**ARPC5L (Actin-related protein 2/3 complex subunit 5) in Chlorocebus sabaeus**

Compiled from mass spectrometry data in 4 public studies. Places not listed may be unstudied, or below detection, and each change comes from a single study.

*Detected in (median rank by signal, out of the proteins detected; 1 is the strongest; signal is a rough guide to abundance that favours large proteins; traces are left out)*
  Vero E6 cells: #1300 of 5100 (2 studies, 810 to 1800)
  COS-7 cells: #2000 of 7900 (1 study)
  Vero E6 cells (Chlorocebus sabaeus with Severe acute respiratory syndrome coronavirus 2): #1600 of 4400 (3 studies, 760 to 2300)